**TSC complex subunit 1 (TSC1) in Sus scrofa**

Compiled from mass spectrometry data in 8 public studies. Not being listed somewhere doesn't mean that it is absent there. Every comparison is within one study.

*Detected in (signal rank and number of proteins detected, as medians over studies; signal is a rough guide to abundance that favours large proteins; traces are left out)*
  endometrium; #2300 of 5100 (1 study)
  pituitary gland; #3200 of 6400 (1 study)
  lung; #3200 of 6100 (1 study)
  anterior pituitary cells; #3200 of 6400 (1 study)
  caudate nucleus; #2900 of 5100 (1 study)
  cerebral cortex; #3000 of 4600 (1 study)
  left ventricle; #3400 of 5000 (1 study)
  right ventricle; #3500 of 5000 (1 study)
  left atrium; #3600 of 5200 (1 study)
  right atrium; #3600 of 5200 (1 study)
  pancreas; #4300 of 6500 (2 studies, 4200 to 4500)